**Por NADPH--cytochrome P450 reductase in Mus musculus (entries 1 to 252 of 505)**

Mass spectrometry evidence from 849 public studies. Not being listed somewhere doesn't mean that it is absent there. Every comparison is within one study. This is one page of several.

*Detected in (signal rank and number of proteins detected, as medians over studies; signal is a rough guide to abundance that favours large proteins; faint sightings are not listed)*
• N9 microglia  rank 31 of 6300 (1 study)
• alveolar type 2 cells  rank 52 of 3700 (1 study)
• KP-1 cells  rank 60 of 3600 (1 study)
• MH22a cells  rank 89 of 6300 (1 study)
• macrophages  rank 94 of 5500 (2 studies, 49 to 140)
• trachea  rank 50 of 1300 (1 study)
• pulmonary artery smooth muscle cells  rank 73 of 2200 (1 study)
• NSC-34 cells  rank 120 of 6300 (1 study)
• Y1 cells  rank 94 of 3400 (1 study)
• hepatoma cells  rank 160 of 8600 (1 study)
• lung fibroblasts  rank 160 of 7100 (1 study)
• type II pneumocytes  rank 94 of 1600 (1 study)
• epididymal white adipose tissue  rank 170 of 4800 (5 studies, 150 to 300)
• preosteoclasts  rank 190 of 5600 (1 study)
• gonadal white adipocytes  rank 240 of 7600 (1 study)
• IMG microglial cells  rank 260 of 7700 (2 studies, 220 to 310)
• ovary  rank 250 of 6900 (2 studies, 57 to 450)
• gastric epithelial cells  rank 200 of 4400 (1 study)
• colon epithelium (Mus musculus with Citrobacter rodentium)  rank 250 of 6300 (1 study)
• bone marrow-derived macrophages  rank 180 of 3600 (13 studies, middle half 130 to 240)
• gonadal adipose tissue  rank 270 of 6400 (1 study)
• adipose tissue  rank 280 of 6500 (1 study)
• KPK cells  rank 210 of 3700 (1 study)
• ML-1 cells  rank 300 of 7000 (1 study)
• liver  rank 240 of 4500 (96 studies, middle half 150 to 330)
• subcutaneous white adipose tissue  rank 310 of 6100 (3 studies, 130 to 320)
• pancreatic islets  rank 300 of 5500 (7 studies, 170 to 570)
• lung  rank 290 of 5000 (22 studies, middle half 140 to 370)
• bEnd.3 cells  rank 290 of 5300 (2 studies, 260 to 330)
• MIN6 cells  rank 310 of 5600 (2 studies, 290 to 330)
• hepatocytes  rank 260 of 3900 (5 studies, 85 to 950)
• bronchoalveolar lavage fluid  rank 160 of 1500 (2 studies, 110 to 210)
• alveolar macrophages  rank 280 of 4000 (1 study)
• lung neutrophils  rank 280 of 4000 (2 studies, 220 to 340)
• lymph node fibroblastic reticular cells  rank 230 of 2800 (1 study)
• Hoxb8-derived macrophages  rank 320 of 5100 (2 studies, 280 to 370)
• intestinal organoids  rank 300 of 4600 (3 studies, 300 to 410)
• pericytes  rank 320 of 5000 (1 study)
• kidney tubules  rank 360 of 6100 (2 studies, 350 to 380)
• mast cells  rank 380 of 6600 (1 study)
• colon epithelial cells  rank 320 of 4700 (5 studies, 210 to 740)
• LLC cells  rank 350 of 5500 (1 study)
• intestine  rank 370 of 6000 (4 studies, 260 to 1500)
• liver sinusoidal endothelial cells  rank 390 of 6500 (1 study)
• B16 cells  rank 370 of 5600 (1 study)
• B16-F10 cells  rank 430 of 7400 (1 study)
• kidney  rank 350 of 4800 (28 studies, middle half 280 to 520)
• blood basophils  rank 310 of 3700 (1 study)
• cultured hippocampal neurons  rank 350 of 4400 (1 study)
• bone marrow-derived macrophages (Mus musculus with Mycobacterium avium)  rank 250 of 2100 (1 study)
• RAW264.7 cells (Mus musculus with Streptococcus suis)  rank 290 of 2800 (1 study)
• pancreatic cancer organoids  rank 390 of 5100 (1 study)
• osteoclasts  rank 320 of 3400 (1 study)
• LM3 cells  rank 420 of 5800 (1 study)
• proximal colon  rank 440 of 5900 (1 study)
• cultured microglia  rank 480 of 7000 (1 study)
• thalamus  rank 540 of 8800 (1 study)
• liver-recruited macrophages  rank 400 of 4600 (1 study)
• forebrain  rank 510 of 7600 (1 study)
• MEF cells  rank 420 of 5100 (1 study)
• spinal cord stem cell cultures  rank 420 of 4900 (1 study)
• fibroblasts  rank 480 of 6400 (2 studies, 420 to 540)
• CT26 cells  rank 280 of 2100 (1 study)
• EpH4 cells  rank 260 of 1800 (1 study)
• hematopoietic progenitor cells  rank 510 of 6600 (1 study)
• synovial fluid cells  rank 360 of 3100 (1 study)
• jejunum  rank 440 of 4500 (4 studies, 230 to 720)
• small cell lung cancer cells  rank 500 of 5700 (1 study)
• intestinal crypts  rank 400 of 3800 (2 studies, 340 to 470)
• CLU177 cells  rank 440 of 4100 (1 study)
• primary hepatocytes  rank 490 of 4900 (2 studies, 390 to 580)
• cardiac endothelial cells  rank 320 of 2100 (1 study)
• cerebral microvessels  rank 340 of 2300 (1 study)
• intestinal epithelial cells  rank 600 of 7300 (1 study)
• subcutaneous adipose tissue  rank 560 of 6200 (2 studies, 240 to 880)
• brown adipose tissue  rank 440 of 3800 (12 studies, middle half 350 to 510)
• cortical cultures (Mus musculus with Human alphaherpesvirus 1)  rank 460 of 4100 (1 study)
• Neuro-2a cells  rank 520 of 5200 (4 studies, 420 to 630)
• visceral adipose tissue  rank 580 of 6300 (2 studies, 300 to 850)
• cortical cultures  rank 470 of 4200 (1 study)
• intestinal villus  rank 230 of 1000 (1 study)
• Ba/F3 cells  rank 520 of 4900 (3 studies, 420 to 570)
• cortical neurons (Mus musculus with West Nile virus)  rank 520 of 4800 (1 study)
• diaphragm  rank 590 of 6100 (1 study)
• granulosa cells  rank 430 of 3200 (1 study)
• cortical astrocytes  rank 470 of 3900 (2 studies, 300 to 640)
• splenic red pulp macrophages  rank 610 of 6400 (1 study)
• astrocytes  rank 640 of 6800 (2 studies, 580 to 690)
• monocytic MDSCs  rank 340 of 1900 (1 study)
• hematopoietic stem cells  rank 310 of 1500 (3 studies, 300 to 570)
• bone marrow neutrophils  rank 510 of 4000 (3 studies, 450 to 550)
• Hoxb8-FL cells  rank 410 of 2600 (1 study)
• small intestine epithelium  rank 520 of 4200 (2 studies, 430 to 620)
• bone marrow-derived dendritic cells (Mus musculus with Murine coronavirus)  rank 410 of 2600 (1 study)
• BV-2 cells  rank 640 of 6000 (5 studies, 370 to 1100)
• brain endothelial cells  rank 460 of 3100 (7 studies, 350 to 850)
• embryo head  rank 710 of 7400 (1 study)
• cecum  rank 540 of 4200 (1 study)
• thoracic aorta  rank 740 of 7900 (1 study)
• J774A.1 cells  rank 640 of 5900 (1 study)
• lung tumor-derived cells  rank 360 of 1800 (1 study)
• preMegE bone marrow progenitors  rank 560 of 4200 (1 study)
• gonadal white adipose tissue  rank 280 of 1000 (1 study)
• immortalized macrophages  rank 510 of 3400 (2 studies, 490 to 530)
• C2C12 cells  rank 680 of 6100 (2 studies, 620 to 750)
• preCFU-E bone marrow progenitors  rank 580 of 4400 (1 study)
• submandibular gland  rank 560 of 3900 (1 study)
• tendon  rank 540 of 3600 (1 study)
• kidney cortex  rank 370 of 1700 (1 study)
• lung tumor  rank 650 of 5000 (2 studies, 500 to 800)
• pancreatic epithelial cells  rank 680 of 5400 (1 study)
• cortical neurons  rank 660 of 4900 (9 studies, middle half 610 to 760)
• ileum  rank 740 of 6100 (1 study)
• cecal submucosal edema  rank 430 of 2100 (1 study)
• nucleus pulposus  rank 620 of 4300 (1 study)
• late 1-cell embryo  rank 680 of 5200 (2 studies, 560 to 810)
• glomeruli  rank 940 of 9700 (1 study)
• distal colon  rank 740 of 6000 (1 study)
• mIMCD-3 cells  rank 680 of 5100 (2 studies, 450 to 900)
• cancer-associated fibroblasts  rank 720 of 5500 (1 study)
• RAW264.7 cells  rank 610 of 3800 (6 studies, 130 to 730)
• hippocampal neurons  rank 850 of 7300 (2 studies, 810 to 890)
• prefrontal cortex  rank 750 of 5600 (4 studies, 460 to 1300)
• spinal cord neural stem cells  rank 730 of 5400 (1 study)
• skin fibroblasts  rank 730 of 5400 (1 study)
• kidney medullary cells  rank 660 of 4200 (1 study)
• late 2-cell embryo  rank 730 of 5200 (2 studies, 600 to 870)
• cortico-hippocampal neurons  rank 630 of 3800 (1 study)
• MII oocytes  rank 740 of 5200 (3 studies, 520 to 840)
• lymph node T cells  rank 860 of 7000 (1 study)
• calvaria  rank 700 of 4600 (1 study)
• liver endothelial cells  rank 660 of 4100 (1 study)
• femur  rank 830 of 6200 (1 study)
• GT1-7 cells  rank 640 of 3700 (1 study)
• stomach  rank 920 of 7700 (3 studies, 720 to 1100)
• naive CD4+ T cells  rank 660 of 3800 (3 studies, 500 to 1300)
• small intestine  rank 770 of 5200 (3 studies, 260 to 810)
• BMA3.1A7 cells  rank 800 of 5500 (1 study)
• activated CD4+ T cells  rank 740 of 4600 (2 studies, 580 to 890)
• forearm bone  rank 870 of 6400 (1 study)
• Hoxb8 progenitor cells  rank 760 of 4800 (1 study)
• lacrimal gland  rank 420 of 1500 (1 study)
• sperm  rank 720 of 4200 (3 studies, 290 to 870)
• dorsal root ganglion macrophages  rank 490 of 1900 (1 study)
• embryonic fibroblasts  rank 800 of 4800 (26 studies, middle half 660 to 920)
• E0771 cells  rank 890 of 6000 (1 study)
• hippocampal slice culture  rank 490 of 1800 (1 study)
• tenocytes  rank 930 of 6200 (1 study)
• forebrain excitatory neurons  rank 810 of 4700 (1 study)
• circle of Willis  rank 750 of 4000 (1 study)
• spermatogonia  rank 920 of 5900 (2 studies, 880 to 970)
• MutuDC cells  rank 970 of 6400 (1 study)
• NIH-3T3 cells  rank 820 of 4600 (8 studies, middle half 540 to 900)
• pelvis  rank 940 of 6100 (1 study)
• sciatic nerve  rank 970 of 6400 (5 studies, 310 to 1300)
• neural retina  rank 960 of 6200 (2 studies, 710 to 1200)
• testis  rank 880 of 5200 (9 studies, middle half 860 to 1100)
• pancreatic cancer cells  rank 1000 of 7100 (1 study)
• MPC3 cells  rank 620 of 2500 (1 study)
• spermatocytes  rank 1000 of 7000 (1 study)
• natural killer cells  rank 830 of 4600 (2 studies, 810 to 850)
• lung endothelial cells  rank 370 of 900 (1 study)
• Th17 cells  rank 840 of 4600 (2 studies, 530 to 1200)
• inhibitory forebrain neurons  rank 770 of 3800 (1 study)
• sublingual gland  rank 780 of 3900 (1 study)
• spinal cord macrophages  rank 1200 of 8400 (1 study)
• thymus  rank 1100 of 7800 (3 studies, 1100 to 1500)
• primary myoblasts  rank 910 of 5000 (2 studies, 380 to 1400)
• nucleus accumbens  rank 940 of 5400 (1 study)
• striatum  rank 950 of 5400 (8 studies, middle half 850 to 1200)
• bone marrow-derived dendritic cells  rank 690 of 2900 (2 studies, 440 to 940)
• lung adenocarcinoma cells  rank 970 of 5500 (1 study)
• leukemia stem cells  rank 1000 of 6100 (2 studies, 960 to 1100)
• neural stem cells  rank 780 of 3600 (4 studies, 590 to 2100)
• colon (Mus musculus with Citrobacter rodentium)  rank 900 of 4700 (1 study)
• skeletal muscle fibers  rank 560 of 1800 (1 study)
• right atrium  rank 970 of 5500 (2 studies, 850 to 1100)
• large intestine  rank 1100 of 7300 (1 study)
• AML cells  rank 990 of 5600 (1 study)
• blood progenitor cells  rank 1200 of 8300 (1 study)
• colon  rank 800 of 3700 (10 studies, middle half 740 to 1100)
• hypothalamus  rank 830 of 3900 (9 studies, middle half 680 to 1200)
• blood myeloid cells  rank 1000 of 6000 (1 study)
• cytotoxic T cells  rank 1100 of 6600 (5 studies, 930 to 1100)
• fetal liver HSPCs  rank 820 of 3800 (1 study)
• aortic arch  rank 590 of 1900 (2 studies, 280 to 900)
• primary neurons  rank 1300 of 9200 (1 study)
• kidney (Mus musculus with Mouse kidney parvovirus)  rank 620 of 2100 (1 study)
• glomerular endothelial cells  rank 860 of 4000 (1 study)
• NCU10K cells  rank 830 of 3600 (1 study)
• left atrium  rank 1000 of 5300 (2 studies, 890 to 1200)
• retinal progenitor cells  rank 970 of 4700 (1 study)
• J774A.1 cells (Mus musculus with Mycobacterium smegmatis)  rank 300 of 430 (1 study)
• Pfa1 embryonic fibroblasts  rank 620 of 1900 (1 study)
• RIL-175 cells  rank 630 of 1900 (1 study)
• kidney glomerulus  rank 1300 of 8800 (1 study)
• pancreas  rank 1200 of 7000 (3 studies, 930 to 1500)
• embryonic cerebral cortex  rank 1100 of 6200 (2 studies, 1000 to 1200)
• cerebral cortex  rank 970 of 4500 (15 studies, middle half 690 to 1100)
• Hoxb8-derived neutrophils  rank 900 of 3900 (1 study)
• anterior presomitic mesoderm  rank 1300 of 7500 (1 study)
• bone marrow  rank 970 of 4400 (4 studies, 670 to 1500)
• cortical thymic epithelial cells  rank 790 of 2900 (1 study)
• calvarial osteoblasts  rank 1000 of 4800 (1 study)
• cornea  rank 460 of 1000 (2 studies, 420 to 500)
• mini-oocytes  rank 1100 of 6000 (1 study)
• peritoneal mast cells  rank 1000 of 4700 (1 study)
• podocytes  rank 1100 of 5500 (2 studies, 910 to 1300)
• back skin  rank 880 of 3600 (1 study)
• AML12 cells  rank 940 of 4100 (3 studies, 600 to 1000)
• aorta  rank 780 of 2800 (6 studies, 540 to 1100)
• spleen  rank 1200 of 6300 (12 studies, middle half 660 to 1400)
• superior mesenteric artery  rank 730 of 2400 (1 study)
• mesangial cells  rank 880 of 3500 (1 study)
• somites  rank 1300 of 7500 (1 study)
• B cells  rank 1200 of 6000 (3 studies, 1100 to 1600)
• muscle  rank 890 of 3500 (1 study)
• lens  rank 840 of 3100 (2 studies, 730 to 950)
• glomerulus  rank 980 of 4200 (5 studies, 860 to 2100)
• morula  rank 1000 of 4300 (2 studies, 640 to 1400)
• immortalized bone marrow-derived macrophages  rank 1000 of 4400 (5 studies, 490 to 1900)
• mixed forebrain culture  rank 900 of 3300 (1 study)
• embryo  rank 1200 of 5400 (2 studies, 580 to 1700)
• activated B cells  rank 1400 of 7800 (2 studies, 1300 to 1500)
• hippocampus  rank 1000 of 4300 (42 studies, middle half 830 to 1300)
• muscle stem cells  rank 1200 of 5900 (2 studies, 410 to 2000)
• bone marrow monocytes  rank 1000 of 4100 (1 study)
• intestinal crypt (Paneth cell-enriched)  rank 500 of 1000 (1 study)
• γδT17 cells  rank 1300 of 6100 (1 study)
• T cells  rank 1300 of 6100 (3 studies, 1000 to 1700)
• corpus callosum  rank 1200 of 5100 (2 studies, 920 to 1400)
• ear dermis  rank 730 of 2000 (1 study)
• induced regulatory T cells  rank 1000 of 3800 (1 study)
• brain  rank 1100 of 4400 (45 studies, middle half 810 to 1300)
• ventral tegmental area  rank 960 of 3200 (1 study)
• back skin dermis  rank 730 of 1900 (1 study)
• T-cell blasts  rank 1100 of 4100 (1 study)
• microglia  rank 1300 of 5600 (10 studies, middle half 1100 to 1700)
• CD4+ T cells  rank 1400 of 6600 (8 studies, middle half 920 to 1900)
• cardiomyocytes  rank 730 of 1800 (3 studies, 620 to 910)
• posterior presomitic mesoderm  rank 1500 of 7400 (1 study)
• activated splenocytes  rank 1200 of 5000 (1 study)
• dorsal root ganglion  rank 1500 of 7900 (3 studies, 410 to 1500)
• Pfa1 cells  rank 1100 of 4100 (1 study)
• saliva  rank 900 of 2700 (1 study)
• neuroblastoma tumor  rank 1600 of 8200 (2 studies, 1400 to 1700)
• cortex  rank 1100 of 4200 (3 studies, 670 to 1600)
• forepaw  rank 1000 of 3500 (1 study)
• olfactory bulb  rank 1100 of 3600 (3 studies, 600 to 1400)
• frontal cortex  rank 1300 of 5400 (2 studies, 1100 to 1500)
• colon absorptive progenitor cells  rank 720 of 1600 (1 study)
• Hepa 1-6 cells  rank 1400 of 6100 (2 studies, 990 to 1800)